I79_024324, Glutathione S-transferase Mu 6 in Cricetulus griseus [G3IKC3]

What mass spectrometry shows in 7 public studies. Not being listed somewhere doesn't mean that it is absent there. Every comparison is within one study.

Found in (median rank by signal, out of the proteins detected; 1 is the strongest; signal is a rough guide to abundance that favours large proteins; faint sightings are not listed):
- CHO-K1 cells  #180 of 3700 (4 studies, 88 to 440)
- CHO-K1GS cells  #510 of 4700 (1 study)
- CHO cells  #290 of 1200 (1 study)

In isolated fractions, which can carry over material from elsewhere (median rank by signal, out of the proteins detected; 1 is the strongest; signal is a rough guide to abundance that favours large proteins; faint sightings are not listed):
- CHO cells, culture medium  #42 of 1400 (1 study)
- CHO cells, subcellular fractions pooled  #160 of 4600 (1 study)